Title: Human THP-1 monocytic cells exposed to 20 nm ammonium-functionalized gold nanoparticles versus untreated cells (1 to 161 of 322)

Undifferentiated THP-1 human monocytic leukemia cells were exposed for 24 h to 20 nm gold nanoparticles coated with a positively charged alkylammonium shell, at 15 µg/mL, and compared with cells in culture medium alone. This dose was chosen to kill about half of the cells. Cationic gold particles of this kind are taken up by cells and have been reported to accumulate in mitochondria and cause mitochondrial dysfunction, whereas carboxylate- or PEG-coated particles are largely non-toxic.

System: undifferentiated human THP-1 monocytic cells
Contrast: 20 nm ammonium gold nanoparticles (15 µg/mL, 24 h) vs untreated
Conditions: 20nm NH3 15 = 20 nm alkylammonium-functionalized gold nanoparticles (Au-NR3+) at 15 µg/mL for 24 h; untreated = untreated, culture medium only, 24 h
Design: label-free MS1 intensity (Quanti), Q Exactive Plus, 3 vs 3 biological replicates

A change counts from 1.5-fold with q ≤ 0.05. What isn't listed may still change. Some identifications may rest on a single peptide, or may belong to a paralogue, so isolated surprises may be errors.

Of 3589 proteins compared, 127 were higher and 195 lower in “20nm NH3 15” than in “untreated”.

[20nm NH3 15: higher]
SQLE – Squalene monooxygenase [Q14534]: 5.4x, 3/3 agree, q=0.002
LRIF1 – Ligand-dependent nuclear receptor-interacting factor 1 [Q5T3J3]: 3.5x, 3/3 agree, q=0.007
H1-10 – Histone H1.10 [Q92522]: 3.2x, 3/3 agree, q=0.0009
NFKB2 – Nuclear factor NF-kappa-B p100 subunit [Q00653]: 3x, 3/3 agree, q=0.0006
ARHGAP35 – Rho GTPase-activating protein 35 [Q9NRY4]: 2.9x, 3/3 agree, q=0.01
ALOX5 – Polyunsaturated fatty acid 5-lipoxygenase [P09917]: 2.9x, 3/3 agree, q=0.04
ICAM1 – Intercellular adhesion molecule 1 [P05362]: 2.8x, 3/3 agree, q=0.007
PKN3 – Serine/threonine-protein kinase N3 [Q6P5Z2]: 2.7x, 3/3 agree, q=0.001
TOR1AIP2 – Torsin-1A-interacting protein 2 [Q8NFQ8]: 2.7x, 3/3 agree, q=0.007
DHCR7 – 7-dehydrocholesterol reductase [Q9UBM7]: 2.5x, 3/3 agree, q=0.0007
NEU1 – Sialidase-1 [Q99519]: 2.3x, 3/3 agree, q=0.003
TMED7/TICAM2 – Transmembrane emp24 domain-containing protein 7 [Q9Y3B3]: 2.2x, 3/3 agree, q=0.007
H1-0 – Histone H1.0 [P07305]: 2.2x, 3/3 agree, q=0.0005
NKRF – NF-kappa-B-repressing factor [O15226]: 2x, 3/3 agree, q=0.004
ATP2B1 – Plasma membrane calcium-transporting ATPase 1 [P20020]: 2x, 3/3 agree, q=0.02
CAMKK2 – Calcium/calmodulin-dependent protein kinase kinase 2 [Q96RR4]: 2x, 3/3 agree, q=0.02
TBXAS1 – Thromboxane-A synthase [P24557]: 2x, 3/3 agree, q=0.04
GM2A – Ganglioside GM2 activator [P17900]: 2x, 3/3 agree, q=0.002
PNPLA2 – Patatin-like phospholipase domain-containing protein 2 [Q96AD5]: 2x, 3/3 agree, q=0.02
DEPDC1 – DEP domain-containing protein 1A [H0YES2]: 2x, 3/3 agree, q=0.02
LEMD3 – Inner nuclear membrane protein Man1 [Q9Y2U8]: 2x, 3/3 agree, q=0.04
EMC2 – ER membrane protein complex subunit 2 [Q15006]: 1.9x, 3/3 agree, q=0.001
MGST3 – Glutathione S-transferase 3, mitochondrial [O14880]: 1.9x, 3/3 agree, q=0.0005
BTAF1 – TATA-binding protein-associated factor 172 [O14981]: 1.9x, 3/3 agree, q=0.01
TK1 – Thymidine kinase, cytosolic [P04183]: 1.9x, 3/3 agree, q=0.006
RBM27 – RNA-binding protein 27 [Q9P2N5]: 1.9x, 3/3 agree, q=0.004
PEX14 – Peroxisomal membrane protein PEX14 [O75381]: 1.9x, 3/3 agree, q=0.004
IDH3G – Isocitrate dehydrogenase [NAD] subunit gamma, mitochondrial [P51553]: 1.9x, 3/3 agree, q=0.03
PTPRE – Receptor-type tyrosine-protein phosphatase epsilon [P23469]: 1.8x, 3/3 agree, q=0.03
KIF22 – Kinesin-like protein KIF22 [Q14807]: 1.8x, 3/3 agree, q=0.008
GPAT4 – Glycerol-3-phosphate acyltransferase 4 [Q86UL3]: 1.8x, 3/3 agree, q=0.04
HSD17B4/SCP2D1 – Peroxisomal multifunctional enzyme type 2 [P51659]: 1.8x, 3/3 agree, q=0.0005
ACOT9 – Acyl-coenzyme A thioesterase 9, mitochondrial [Q9Y305]: 1.8x, 3/3 agree, q=0.004
B1AH87 – Putative peripheral benzodiazepine receptor-related protein: 1.8x, 3/3 agree, q=0.006
RAB9A/RAB9B – Ras-related protein Rab-9A [P51151]: 1.8x, 3/3 agree, q=0.008
KIFC1 – Kinesin-like protein KIFC1 [Q9BW19]: 1.8x, 3/3 agree, q=0.0009
CALU – Calumenin [O43852]: 1.7x, 3/3 agree, q=0.0006
NIPSNAP3A – Protein NipSnap homolog 3A [Q9UFN0]: 1.7x, 3/3 agree, q=0.03
HACD3 – Very-long-chain (3R)-3-hydroxyacyl-CoA dehydratase 3 [Q9P035]: 1.7x, 3/3 agree, q=0.0007
LRRC8A – Volume-regulated anion channel subunit LRRC8A [Q8IWT6]: 1.7x, 3/3 agree, q=0.03
ASMTL – Probable bifunctional dTTP/UTP pyrophosphatase/methyltransferase protein [O95671]: 1.7x, 3/3 agree, q=0.0009
PCYOX1 – Prenylcysteine oxidase 1 [Q9UHG3]: 1.7x, 3/3 agree, q=0.003
KDSR – 3-ketodihydrosphingosine reductase [Q06136]: 1.7x, 3/3 agree, q=0.007
ARF6 – ADP-ribosylation factor 6 [P62330]: 1.7x, 3/3 agree, q=0.04
SEC62 – Translocation protein SEC62 [Q99442]: 1.7x, 3/3 agree, q=0.004
MPCP_HUMAN – Phosphate carrier protein, mitochondrial: 1.7x, 3/3 agree, q=0.03
DPM3 – Dolichol-phosphate mannosyltransferase subunit 3 [Q9P2X0]: 1.7x, 3/3 agree, q=0.04
ACOT8 – Acyl-coenzyme A thioesterase 8 [O14734]: 1.7x, 3/3 agree, q=0.005
F11R – Junctional adhesion molecule A [Q9Y624]: 1.7x, 3/3 agree, q=0.005
PCCA – Propionyl-CoA carboxylase alpha chain, mitochondrial [P05165]: 1.7x, 3/3 agree, q=0.05
ATP6V0D1 – V-type proton ATPase subunit d 1 [P61421]: 1.7x, 3/3 agree, q=0.006
RANBP10 – Ran-binding protein 10 [Q6VN20]: 1.7x, 3/3 agree, q=0.02
TCIRG1 – V-type proton ATPase 116 kDa subunit a 3 [Q13488]: 1.6x, 3/3 agree, q=0.01
PEX11B – Peroxisomal membrane protein 11B [O96011]: 1.6x, 3/3 agree, q=0.0009
TOR1A – Torsin-1A [O14656]: 1.6x, 3/3 agree, q=0.006
HNRNPH2 – Heterogeneous nuclear ribonucleoprotein H2 [P55795]: 1.6x, 3/3 agree, q=0.01
M0QYN0 – UPF0556 protein C19orf10: 1.6x, 3/3 agree, q=0.004
CYB5R4 – Cytochrome b5 reductase 4 [Q7L1T6]: 1.6x, 3/3 agree, q=0.04
SMCHD1/HNRNPLL – Structural maintenance of chromosomes flexible hinge domain-containing protein 1 [A6NHR9]: 1.6x, 3/3 agree, q=0.0006
NCEH1 – Neutral cholesterol ester hydrolase 1 [Q6PIU2]: 1.6x, 3/3 agree, q=0.003
E9PKU7 – Neutral alpha-glucosidase AB: 1.6x, 3/3 agree, q=0.03
MGST1 – Microsomal glutathione S-transferase 1 [P10620]: 1.6x, 3/3 agree, q=0.02
TXNDC12 – Thioredoxin domain-containing protein 12 [O95881]: 1.6x, 3/3 agree, q=0.0006
SQSTM1 – Sequestosome-1 [Q13501]: 1.6x, 3/3 agree, q=0.001
SLC25A11 – Mitochondrial 2-oxoglutarate/malate carrier protein [Q02978]: 1.6x, 3/3 agree, q=0.003
ACSL1 – Long-chain-fatty-acid--CoA ligase 1 [P33121]: 1.6x, 3/3 agree, q=0.002
ACSL3 – Fatty acid CoA ligase Acsl3 [O95573]: 1.6x, 3/3 agree, q=0.0007
CYB5R1 – NADH-cytochrome b5 reductase 1 [Q9UHQ9]: 1.6x, 3/3 agree, q=0.04
ATP6V0A1 – V-type proton ATPase 116 kDa subunit a 1 [Q93050]: 1.6x, 3/3 agree, q=0.002
WDR75 – WD repeat-containing protein 75 [Q8IWA0]: 1.6x, 3/3 agree, q=0.03
DNAJC3 – DnaJ homolog subfamily C member 3 [Q13217]: 1.6x, 3/3 agree, q=0.002
RDH11 – Retinol dehydrogenase 11 [Q8TC12]: 1.6x, 3/3 agree, q=0.01
PGRMC1 – Membrane-associated progesterone receptor component 1 [O00264]: 1.6x, 3/3 agree, q=0.0007
DOK3 – Docking protein 3 [Q7L591]: 1.6x, 3/3 agree, q=0.01
SEC11A/SEC11B – Signal peptidase complex catalytic subunit SEC11A [P67812]: 1.6x, 3/3 agree, q=0.001
ACADS – Short-chain specific acyl-CoA dehydrogenase, mitochondrial [P16219]: 1.6x, 3/3 agree, q=0.02
CYB5B – Cytochrome b5 type B [O43169]: 1.6x, 3/3 agree, q=0.002
SDCBP – Syntenin-1 [O00560]: 1.6x, 3/3 agree, q=0.003
GNPAT – Dihydroxyacetone phosphate acyltransferase [O15228]: 1.6x, 3/3 agree, q=0.002
DNAJB11 – DnaJ homolog subfamily B member 11 [Q9UBS4]: 1.6x, 3/3 agree, q=0.0006

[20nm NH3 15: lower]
S100A9 – Protein S100-A9 [P06702]: 19x, 3/3 agree, q=0.0006
S100A8 – Protein S100-A8 [P05109]: 8.9x, 3/3 agree, q=0.004
TYMS – Thymidylate synthase [P04818]: 6.9x, 3/3 agree, q=0.0005
TXNIP – Thioredoxin-interacting protein [Q9H3M7]: 5.5x, 2/2 agree, q=0.003
CKS1B – Cyclin-dependent kinases regulatory subunit 1 [P61024]: 5.4x, 3/3 agree, q=0.009
ATXN7L3B – Ataxin-7-like protein 3B [Q96GX2]: 5.1x, 3/3 agree, q=0.02
RRM2 – Ribonucleoside-diphosphate reductase subunit M2 [P31350]: 5x, 3/3 agree, q=0.02
ELANE – Neutrophil elastase [P08246]: 4.9x, 3/3 agree, q=0.007
SEMA4A – Semaphorin-4A [Q9H3S1]: 4.8x, 3/3 agree, q=0.001
SDF4 – 45 kDa calcium-binding protein [Q9BRK5]: 4.8x, 3/3 agree, q=0.01
CCDC12 – Coiled-coil domain-containing protein 12 [Q8WUD4]: 4.3x, 3/3 agree, q=0.0006
SPG20_HUMAN – Spartin: 4.2x, 3/3 agree, q=0.0007
POLR2M – DNA-directed RNA polymerase II subunit GRINL1A, isoforms 4/5 [Q6EEV4]: 4.2x, 3/3 agree, q=0.003
MEA1 – Male-enhanced antigen 1 [Q16626]: 3.5x, 3/3 agree, q=0.007
COQ5 – 2-methoxy-6-polyprenyl-1,4-benzoquinol methylase, mitochondrial [Q5HYK3]: 3.3x, 3/3 agree, q=0.004
LYZ – Lysozyme C [P61626]: 3.3x, 3/3 agree, q=0.0006
DPYD – Dihydropyrimidine dehydrogenase [NADP(+)] [Q12882]: 3.2x, 3/3 agree, q=0.003
LSP1 – Lymphocyte-specific protein 1 [P33241]: 3.2x, 3/3 agree, q=0.0008
CTSG – Cathepsin G [P08311]: 3.2x, 3/3 agree, q=0.0002
NUCB1 – Nucleobindin-1 [Q02818]: 3x, 3/3 agree, q=0.0006
TYROBP – TYRO protein tyrosine kinase-binding protein [O43914]: 2.9x, 3/3 agree, q=0.0005
IRF2BP2/IRF2BPL – Interferon regulatory factor 2-binding protein 2 [Q7Z5L9]: 2.9x, 3/3 agree, q=0.0005
IREB2 – Iron-responsive element-binding protein 2 [P48200]: 2.9x, 3/3 agree, q=0.03
EP400 – E1A-binding protein p400 [Q96L91]: 2.9x, 3/3 agree, q=0.01
SENP6 – Sentrin-specific protease 6 [Q9GZR1]: 2.8x, 3/3 agree, q=0.03
LTV1 – Protein LTV1 homolog [Q96GA3]: 2.8x, 3/3 agree, q=0.002
F195A_HUMAN – Protein FAM195A: 2.7x, 3/3 agree, q=0.006
I3L4Q0 – Protein FAM195B: 2.7x, 3/3 agree, q=0.02
CTNNA1 – Catenin alpha-1 [P35221]: 2.6x, 3/3 agree, q=0.005
DHPS – Deoxyhypusine synthase [P49366]: 2.6x, 3/3 agree, q=0.009
MFN2 – Mitofusin-2 [O95140]: 2.5x, 3/3 agree, q=0.02
TXLNA – Alpha-taxilin [P40222]: 2.5x, 3/3 agree, q=0.002
RBM3 – RNA-binding protein 3 [P98179]: 2.5x, 3/3 agree, q=0.009
OTUD4 – OTU domain-containing protein 4 [Q01804]: 2.5x, 3/3 agree, q=0.006
MEF2D – Myocyte-specific enhancer factor 2D [Q14814]: 2.5x, 3/3 agree, q=0.007
PLD4 – 5'-3' exonuclease PLD4 [Q96BZ4]: 2.4x, 3/3 agree, q=0.0005
CD99L2 – CD99 antigen-like protein 2 [Q8TCZ2]: 2.4x, 3/3 agree, q=0.002
PDCL3 – Phosducin-like protein 3 [Q9H2J4]: 2.4x, 3/3 agree, q=0.001
SLC2A9 – Solute carrier family 2, facilitated glucose transporter member 9 [Q9NRM0]: 2.4x, 3/3 agree, q=0.02
KDM4A – Lysine-specific demethylase 4A [O75164]: 2.4x, 3/3 agree, q=0.02
TMSB10 – Thymosin beta-10 [P63313]: 2.4x, 3/3 agree, q=0.02
WIPF1 – WAS/WASL-interacting protein family member 1 [O43516]: 2.3x, 3/3 agree, q=0.0006
IRF8 – Interferon regulatory factor 8 [Q02556]: 2.3x, 3/3 agree, q=0.0008
ARNT – Aryl hydrocarbon receptor nuclear translocator [P27540]: 2.3x, 3/3 agree, q=0.02
CDK12 – Cyclin-dependent kinase 12 [Q9NYV4]: 2.3x, 3/3 agree, q=0.03
PRRC2C – Protein PRRC2C [Q9Y520]: 2.3x, 3/3 agree, q=0.0005
AZU1/FAM86B1 – Azurocidin [P20160]: 2.3x, 3/3 agree, q=0.04
CAPRIN1 – Caprin-1 [Q14444]: 2.2x, 3/3 agree, q=0.0002
PRTN3 – Myeloblastin [P24158]: 2.2x, 3/3 agree, q=0.0006
LILRB4 – Leukocyte immunoglobulin-like receptor subfamily B member 4 [Q8NHJ6]: 2.2x, 3/3 agree, q=0.003
GINS3 – DNA replication complex GINS protein PSF3 [Q9BRX5]: 2.2x, 3/3 agree, q=0.04
TBCC – Tubulin-specific chaperone C [Q15814]: 2.2x, 3/3 agree, q=0.005
SSNA1 – Microtubule nucleation factor SSNA1 [O43805]: 2.2x, 3/3 agree, q=0.003
NDUFA4 – Cytochrome c oxidase subunit NDUFA4 [O00483]: 2.2x, 3/3 agree, q=0.0006
LAIR1/LAIR2 – Leukocyte-associated immunoglobulin-like receptor 1 [Q6GTX8]: 2.2x, 3/3 agree, q=0.002
Q6P4H7 – Protein FAM192A: 2.1x, 3/3 agree, q=0.004
PRAM1 – PML-RARA-regulated adapter molecule 1 [Q96QH2]: 2.1x, 3/3 agree, q=0.002
ALCAM – CD166 antigen [Q13740]: 2.1x, 3/3 agree, q=0.004
SLC29A1 – Equilibrative nucleoside transporter 1 [Q99808]: 2.1x, 3/3 agree, q=0.02
E9PL81 – Protein slowmo homolog 2: 2.1x, 3/3 agree, q=0.03
BCAM – Basal cell adhesion molecule [P50895]: 2.1x, 3/3 agree, q=0.02
SNRPC – U1 small nuclear ribonucleoprotein C [P09234]: 2.1x, 3/3 agree, q=0.008
UBE2A – Ubiquitin-conjugating enzyme E2 A [P49459]: 2.1x, 3/3 agree, q=0.03
EIF1B/EIF1 – Eukaryotic translation initiation factor 1b [O60739]: 2.1x, 3/3 agree, q=0.0008
ZNF217 – Zinc finger protein 217 [O75362]: 2.1x, 3/3 agree, q=0.008
VIM/DES/PRPH – Vimentin [P08670]: 2.1x, 3/3 agree, q=0.0002
LGALS9B/LGALS9C – Galectin-9B [Q3B8N2]: 2x, 3/3 agree, q=0.0006
I1E4Y6 – PERQ amino acid-rich with GYF domain-containing protein 2: 2x, 3/3 agree, q=0.04
PROCR – Endothelial protein C receptor [Q9UNN8]: 2x, 3/3 agree, q=0.03
AIF1 – Allograft inflammatory factor 1 [P55008]: 2x, 3/3 agree, q=0.0005
SASH3 – SAM and SH3 domain-containing protein 3 [O75995]: 2x, 3/3 agree, q=0.05
NT5DC1 – 5'-nucleotidase domain-containing protein 1 [Q5TFE4]: 2x, 3/3 agree, q=0.01
EPN1 – Epsin-1 [Q9Y6I3]: 2x, 3/3 agree, q=0.01
MRRF – Ribosome-recycling factor, mitochondrial [Q96E11]: 2x, 3/3 agree, q=0.04
CUL1 – Cullin-1 [Q13616]: 2x, 3/3 agree, q=0.002
NUCKS1 – Nuclear ubiquitous casein and cyclin-dependent kinase substrate 1 [Q9H1E3]: 1.9x, 3/3 agree, q=0.0006
BTF3 – Transcription factor BTF3 [P20290]: 1.9x, 3/3 agree, q=0.0006
NMI – N-myc-interactor [Q13287]: 1.9x, 3/3 agree, q=0.003
DMRTA2 – Doublesex- and mab-3-related transcription factor A2 [Q96SC8]: 1.9x, 3/3 agree, q=0.01
TMOD1 – Tropomodulin-1 [P28289]: 1.9x, 3/3 agree, q=0.02
CYBA – Cytochrome b-245 light chain [P13498]: 1.9x, 3/3 agree, q=0.001

Proteins tied to DNA synthesis and cell-cycle progression, such as thymidylate synthase, RRM2 and CKS1B, fall, while cholesterol synthesis enzymes (squalene monooxygenase, DHCR7) and NF-κB pathway proteins (NFKB2 and its target ICAM1) rise. Myeloid granule proteins such as S100-A8/A9, neutrophil elastase, cathepsin G and lysozyme are also lower. The dose is near the half-lethal level, so the exposed cells are stressed or dying. Nanoparticles can also carry a coat of serum proteins from the medium into cells.